Saccharomyces cerevisiae KTR6, Mannosyltransferase KTR6

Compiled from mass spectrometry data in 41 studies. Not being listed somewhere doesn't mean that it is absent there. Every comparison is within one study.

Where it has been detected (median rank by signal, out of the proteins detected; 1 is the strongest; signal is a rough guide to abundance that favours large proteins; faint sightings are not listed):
• cultured cells [#1900 of 3800 (32 studies, middle half 1500 to 2100)]

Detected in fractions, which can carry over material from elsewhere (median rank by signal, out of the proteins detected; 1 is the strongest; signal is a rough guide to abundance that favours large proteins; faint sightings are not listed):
• cultured cells, carbonate-washed membranes [#140 of 2900 (1 study)]
• cultured cells, ER membranes, Elo3 immunoisolation [#170 of 2100 (1 study)]
• cultured cells, ER membranes, Rtn1 immunoisolation [#190 of 1600 (1 study)]
• cultured cells, crude membranes [#480 of 3500 (1 study)]
• cultured cells, 12,000 g pellet [#620 of 3600 (1 study)]
• cultured cells, vacuolar membrane [#540 of 2600 (1 study)]
• cultured cells, 24,000 g pellet [#630 of 3400 (1 study)]
• cultured cells, vacuoles [#550 of 2100 (1 study)]
• cultured cells, 6,000 g pellet [#1100 of 4000 (1 study)]

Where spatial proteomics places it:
• Golgi apparatus [yeast cells]

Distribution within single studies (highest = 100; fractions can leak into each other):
• fractions of cultured cells: ER membranes, Rtn1 immunoisolation 100, carbonate-washed membranes 59, crude membranes 24, whole 9
• fractions of cultured cells: 12,000 g pellet 100, 24,000 g pellet 91, 6,000 g pellet 62, 1,000 g pellet 42, down to cytosol 3

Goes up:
• 30 min recovery vs YPE growth, wild type [Saccharomyces cerevisiae cells]: 1.7-fold (n=3)
• 2 h recovery vs YPE growth, wild type [Saccharomyces cerevisiae cells]: 2.5-fold (n=3)
• antimycin A vs no antimycin A, 20 h glucose starvation [haploid Saccharomyces cerevisiae cells grown in SCD medium]: 1.6-fold (n=4)

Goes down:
• whi2 deletion vs wild type [Saccharomyces cerevisiae P1 strain colonies grown 4 days on GMA medium]: 2-fold (n=3)
• psr1 psr2 double deletion vs wild type [Saccharomyces cerevisiae P1 strain colonies grown 4 days on GMA medium]: 1.6-fold (n=3)
• ups1Δ vs wild type [Saccharomyces cerevisiae cells grown in synthetic complete glucose medium]: 2-fold (n=4)
• 2 h glycerol at 37°C vs glucose, wild type [Saccharomyces cerevisiae BY4741 cells]: 1.7-fold (n=4)
• atg13 pho81 double deletion vs wild type, both under nitrogen starvation [Saccharomyces cerevisiae W303-derived yeast cells]: quantified only in WT N-starved (n=3)
• desiccated and rehydrated soluble fraction vs total lysate [clarified lysate of Saccharomyces cerevisiae BY4742 cells from log-phase culture]: 2.4-fold (n=3)
• oleate vs glucose as carbon source [whole cells of Saccharomyces cerevisiae strain BY4741]: 1.5-fold (n=4)
• prior heat shock vs no heat shock, 1 h glucose starvation [haploid Saccharomyces cerevisiae cells grown in SCD medium]: 1.8-fold (n=4)
• prior heat shock vs no heat shock, 20 h glucose starvation [haploid Saccharomyces cerevisiae cells grown in SCD medium]: 1.5-fold (n=4)

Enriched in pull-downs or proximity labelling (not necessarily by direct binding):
• ALFA-tagged Lcb1 pull-down vs untagged control pull-down [anti-ALFA pull-downs from Saccharomyces cerevisiae cells]: 4.8-fold (n=3)
• ALFA-tagged Lcb1 lacking transmembrane helix 1 pull-down vs untagged control pull-down [anti-ALFA pull-downs from Saccharomyces cerevisiae cells]: 3.3-fold (n=3)

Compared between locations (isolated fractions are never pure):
• Elo3-isolated ER membranes vs whole cell lysate [Saccharomyces cerevisiae cells expressing Elo3 bait grown in SCD complete medium]: 20-fold higher (n=3)
• Rtn1-isolated ER membranes vs whole cell lysate [Saccharomyces cerevisiae cells expressing Rtn1 bait grown in SCD complete medium]: 18-fold higher (n=3)